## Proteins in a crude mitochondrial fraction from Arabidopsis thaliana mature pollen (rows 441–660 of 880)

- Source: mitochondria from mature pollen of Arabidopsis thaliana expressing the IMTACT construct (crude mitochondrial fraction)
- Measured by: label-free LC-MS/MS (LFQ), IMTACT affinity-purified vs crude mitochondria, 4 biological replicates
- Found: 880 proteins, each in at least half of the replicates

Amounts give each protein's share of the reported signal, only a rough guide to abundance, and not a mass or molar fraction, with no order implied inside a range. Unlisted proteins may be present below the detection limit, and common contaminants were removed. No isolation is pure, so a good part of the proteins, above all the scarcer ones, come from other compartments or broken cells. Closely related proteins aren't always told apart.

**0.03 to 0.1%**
gene or accession,name
ABCG28,ABC transporter G family member 28
ACA9,"Calcium-transporting ATPase 9, plasma membrane-type"
ACX1.2,Putative peroxisomal acyl-coenzyme A oxidase 1.2
AGM1,Arabinogalactan O-methyltransferase 1
AHA1,"ATPase 1, plasma membrane-type"
AIM1,Peroxisomal fatty acid beta-oxidation multifunctional protein AIM1
AMPD,AMP deaminase
ANN1,Annexin D1
AOX1B/AOX1C/AOX1A,"Ubiquinol oxidase 1b, mitochondrial"
ASNAP2,Alpha-soluble NSF attachment protein 2
At1g09580/At3g10780,Transmembrane emp24 domain-containing protein p24delta3
AT1G23750,Nucleic acid-binding%2C OB-fold-like protein
At1g30630,Coatomer subunit epsilon-1
At1g52360,Coatomer subunit beta'-2
AT1G76010,Alba DNA/RNA-binding protein
At2g04115,Plant self-incompatibility protein S1 family
At2g28430,zinc finger%2C C3HC4 type family protein
At2g35010,"Thioredoxin O1, mitochondrial"
At3g07850,Exopolygalacturonase clone GBGA483
At3g12800,"Peroxisomal 2,4-dienoyl-CoA reductase [(3E)-enoyl-CoA-producing]"
At3g58610,"Ketol-acid reductoisomerase, chloroplastic"
AT3G62360,Carbohydrate-binding-like fold
At4g10260,Probable fructokinase-5
At4g25900,Galactose mutarotase-like superfamily protein
At4g26910,"Dihydrolipoyllysine-residue succinyltransferase component of 2-oxoglutarate dehydrogenase complex 2, mitochondrial"
AT4G31340,myosin heavy chain-like protein
AT5G05520.1,Outer membrane OMP85 family protein
AT5G50640.1,CBS/octicosapeptide/phox/Bemp1 domain protein
AT5G55610,isopentenyl-diphosphate delta-isomerase
CALS5,Callose synthase 5
CAP1,Cyclase-associated protein 1
COQ5,"2-methoxy-6-polyprenyl-1,4-benzoquinol methylase, mitochondrial"
CRT1,Calreticulin-1
CXE8,Probable carboxylesterase 8
DHAR2,Glutathione S-transferase DHAR2
EMB2731,ER membrane protein complex subunit 8/9 homolog
ERD3,Probable methyltransferase PMT21
EXL6,GDSL esterase/lipase EXL6
GRXS15,"Monothiol glutaredoxin-S15, mitochondrial"
HSP90-2/HSP90-3/HSP90-4,Heat shock protein 90-2
IPP2,"Isopentenyl-diphosphate Delta-isomerase II, chloroplastic"
KDSB,"3-deoxy-manno-octulosonate cytidylyltransferase, mitochondrial"
KIP,Protein KINKY POLLEN
LPAT3,1-acyl-sn-glycerol-3-phosphate acyltransferase 3
METK4,S-adenosylmethionine synthase 4
Mge2,"GrpE protein homolog 2, mitochondrial"
MTACP2,"Acyl carrier protein 2, mitochondrial"
NCL,Sodium/calcium exchanger NCL
ND4,NADH-ubiquinone oxidoreductase chain 4
OST1A,Dolichyl-diphosphooligosaccharide--protein glycosyltransferase subunit 1A
OST1B,Dolichyl-diphosphooligosaccharide--protein glycosyltransferase subunit 1B
PGM2,"Probable 2,3-bisphosphoglycerate-independent phosphoglycerate mutase 2"
PMD2,Peroxisomal and mitochondrial division factor 2
RER4,"Protein RETICULATA-RELATED 4, chloroplastic"
RH11,DEAD-box ATP-dependent RNA helicase 11
RPL4A,Large ribosomal subunit protein uL4z
RPL7B,Large ribosomal subunit protein uL30y
RPS11A,Small ribosomal subunit protein uS17z
RPS15AA,Small ribosomal subunit protein uS8z/uS8w
RPS17C/RPS17B/RPS17D/…,Small ribosomal subunit protein eS17x
RPS26B,Small ribosomal subunit protein eS26z
RPS2B/RPS2A,Small ribosomal subunit protein uS5y/uS5u/uS5v
RTNLB1,Reticulon-like protein B1
SDRA,Short-chain dehydrogenase/reductase SDRA
SEC13B,Protein transport protein SEC13 homolog B
SSL8,Protein STRICTOSIDINE SYNTHASE-LIKE 8
SULTR3;5,Probable sulfate transporter 3.5
VTI11,Vesicle transport v-SNARE 11

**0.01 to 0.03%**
id,protein name
ABCC1,ABC transporter C family member 1
ABCC2,ABC transporter C family member 2
ACX2,"Acyl-coenzyme A oxidase 2, peroxisomal"
ACX3,"Acyl-coenzyme A oxidase 3, peroxisomal"
AGT2,"Alanine--glyoxylate aminotransferase 2 homolog 1, mitochondrial"
ALDH6B2,"Methylmalonate-semialdehyde dehydrogenase [acylating], mitochondrial"
APS2,ATP sulfurylase 2
ARGAH1,"Arginase 1, mitochondrial"
AT1G20220.1,Alba DNA/RNA-binding protein
At1g23100,GroES-like family protein
At1g26850,Probable methyltransferase PMT2
At1g30350,Probable pectate lyase 4
AT1G42470.1,Patched family protein
AT1G49670.1,ARP protein (REF)
At1g51250,Plant self-incompatibility protein S1 family
AT1G64650,Major facilitator superfamily protein
AT1G78940.2,kinase with adenine nucleotide alpha hydrolases-like domain-containing protein
At2g02720,Probable pectate lyase 6
At2g03510,SPFH/Band 7/PHB domain-containing membrane-associated protein family
AT2G16460,coiled-coil 90B-like protein (DUF1640)
AT2G18770,P-loop containing nucleoside triphosphate hydrolases superfamily protein
At2g21160,Translocon-associated protein subunit alpha
At2g23900,Pectin lyase-like superfamily protein
AT2G24420,DNA repair ATPase-like protein
AT2G25890,Oleosin family protein
At2g30720,Thioesterase/thiol ester dehydrase-isomerase superfamily protein
AT2G32520,alpha/beta-Hydrolases superfamily protein
At2g39960,Signal peptidase complex subunit 2
At3g03060,P-loop containing nucleoside triphosphate hydrolases superfamily protein
AT3G04830,Protein prenylyltransferase superfamily protein
At3g05150,Sugar transporter ERD6-like 8
At3g05500,REF/SRPP-like protein At3g05500
At3g16200,DNA-directed RNA polymerase subunit beta
At3g17940,Galactose mutarotase-like superfamily protein
At3g23300,Probable methyltransferase PMT1
At3g24170,"Glutathione reductase, cytosolic"
At3g44330,M28 Zn-peptidase nicastrin
At3g47520,"Malate dehydrogenase, chloroplastic"
At3g55430,O-Glycosyl hydrolases family 17 protein
AT3G57785,ESSS subunit of NADH:ubiquinone oxidoreductase (complex I) protein
At4g11810,SPX domain-containing membrane protein At4g11810
At4g37840,Probable hexokinase-like 2 protein
AT5G04830,Nuclear transport factor 2 (NTF2) family protein
At5g05010,Coatomer subunit delta
AT5G08160,serine/threonine protein kinase 3
At5g10740,Probable protein phosphatase 2C 69
At5g11560,catalytics
AT5G19820.1,ARM repeat superfamily protein
At5g23250,"Succinate--CoA ligase [ADP-forming] subunit alpha-2, mitochondrial"
At5g24940,Probable protein phosphatase 2C 71
AT5G27760,Hypoxia-responsive family protein
At5g42570,B-cell receptor-associated 31-like protein
AT5G59613.2,ATP synthase
BCAT2,"Branched-chain-amino-acid aminotransferase 2, chloroplastic"
C50,Chaperone protein dnaJ 50
CBSDUF1,DUF21 domain-containing protein At4g14240
CGR3,Probable pectin methylesterase CGR3
CHC1,Clathrin heavy chain 1
CHX15,Cation/H(+) antiporter 15
CLB,Calcium-dependent lipid-binding protein
CPK34,Calcium-dependent protein kinase 34
CSLD4,Cellulose synthase-like protein D4
CYS1,Cysteine proteinase inhibitor 1
DGS1,"Protein DGS1, mitochondrial"
DIT2-1,"Dicarboxylate transporter 2.1, chloroplastic"
DRP1C,Phragmoplastin DRP1C
FAHD1,"Oxaloacetate tautomerase FAHD1, mitochondrial"
FDH1,"Formate dehydrogenase, chloroplastic/mitochondrial"
FIM5,Fimbrin-5
GAE3,UDP-glucuronate 4-epimerase 3
GAPCP1,"Glyceraldehyde-3-phosphate dehydrogenase GAPCP1, chloroplastic"
GDI2/GDI1,Guanosine nucleotide diphosphate dissociation inhibitor 2
GDPDL6,Glycerophosphodiester phosphodiesterase GDPDL6
GLT1,"Glutamate synthase 1 [NADH], chloroplastic"
GLY3,"Persulfide dioxygenase ETHE1 homolog, mitochondrial"
GRF4,14-3-3-like protein GF14 phi
GSTT1,Glutathione S-transferase T1
HIR4,Hypersensitive-induced response protein 4
HXK2,Hexokinase-2
IBR3,Probable acyl-CoA dehydrogenase IBR3
IMP1B,Mitochondrial ATP-independent inner membrane protease subunit 2
KPHMT2,"3-methyl-2-oxobutanoate hydroxymethyltransferase 2, mitochondrial"
LACS7,"Long chain acyl-CoA synthetase 7, peroxisomal"
LACS8,Long chain acyl-CoA synthetase 8
LHT2,Lysine histidine transporter 2
MCCA,"Methylcrotonoyl-CoA carboxylase subunit alpha, mitochondrial"
MCU1,"Calcium uniporter protein 1, mitochondrial"
MCU2,"Calcium uniporter protein 2, mitochondrial"
MIRO2,Mitochondrial Rho GTPase 2
MPA1,Puromycin-sensitive aminopeptidase
MTHFR1,Methylenetetrahydrofolate reductase (NADH) 1
MTX1,Mitochondrial outer membrane import complex protein METAXIN
NADP-ME4,"NADP-dependent malic enzyme 4, chloroplastic"
OMA1,Mitochondrial metalloendopeptidase OMA1
P4H10,Probable prolyl 4-hydroxylase 10
PDAT1,Phospholipid:diacylglycerol acyltransferase 1
PDH-E1 ALPHA,"Pyruvate dehydrogenase E1 component subunit alpha-3, chloroplastic"
PDIL5-2,Protein disulfide-isomerase 5-2
PER65,Peroxidase 65
PERK6,Putative proline-rich receptor-like protein kinase PERK6
PEX11A,Peroxisomal membrane protein 11A
PEX2,Pollen-specific leucine-rich repeat extensin-like protein 2
PGD3,"6-phosphogluconate dehydrogenase, decarboxylating 3, chloroplastic"
PI4KA1,Phosphatidylinositol 4-kinase alpha 1
PLIM2A,LIM domain-containing protein PLIM2a
PLIM2B,LIM domain-containing protein PLIM2b
PME45,Putative pectinesterase/pectinesterase inhibitor 45
PPA6,"Soluble inorganic pyrophosphatase 6, chloroplastic"
PPDK,"Pyruvate, phosphate dikinase 1, chloroplastic"
PSAT1,"Phosphoserine aminotransferase 1, chloroplastic"
PSBO1,"Oxygen-evolving enhancer protein 1-1, chloroplastic"
RABA1I,Ras-related protein RABA1i
RABB1B,Ras-related protein RABB1b
RABB1C,Ras-related protein RABB1c
RABE1C,Ras-related protein RABE1c
RBOHH,Putative respiratory burst oxidase homolog protein H
RHD3,Protein ROOT HAIR DEFECTIVE 3
RIDA,"Reactive Intermediate Deaminase A, chloroplastic"
RPL12B/RPL12A/RPL12C,Large ribosomal subunit protein uL11y
RPL18B,Large ribosomal subunit protein eL18y
RPL19A/RPL19C,Large ribosomal subunit protein eL19x
RPL31C/RPL31B/RPL31A,Large ribosomal subunit protein eL31x
RPL7C/RPL7D,Large ribosomal subunit protein uL30x
RPP2C,Large ribosomal subunit protein P2x
RPS11C,Small ribosomal subunit protein uS17x
RPS25E/RPS25B,Small ribosomal subunit protein eS25w
RPS5A,Small ribosomal subunit protein uS7z
RPS6A,Small ribosomal subunit protein eS6z
RPS7C,Small ribosomal subunit protein eS7x
RTNLB2,Reticulon-like protein B2
RTNLB5,Reticulon-like protein B5
SAC7,Phosphoinositide phosphatase SAC7
SCP2,Sterol carrier protein 2
SEC24B,Protein transport protein SEC24 B
STT3A,Dolichyl-diphosphooligosaccharide--protein glycosyltransferase subunit STT3A
SYP125,Syntaxin-125
SYP51,Syntaxin-51
SYP72,Syntaxin-72
SYT2,Synaptotagmin-2
TIF3A1,Eukaryotic translation initiation factor 3 subunit A
TIF3E1,Eukaryotic translation initiation factor 3 subunit E
TKL-1,"Transketolase-1, chloroplastic"
TOC75-3,"Protein TOC75-3, chloroplastic"
TOM20-3,Mitochondrial import receptor subunit TOM20-3
TOM2AH1,Tetraspanin-20
TOM6,Mitochondrial import receptor subunit TOM6 homolog
TRX5,Thioredoxin H5
TUBB1,Tubulin beta-1 chain
UGD2,UDP-glucose 6-dehydrogenase 2
UGP1,UTP--glucose-1-phosphate uridylyltransferase 1
XI-E,Myosin-11
XXT2,Xyloglucan 6-xylosyltransferase 2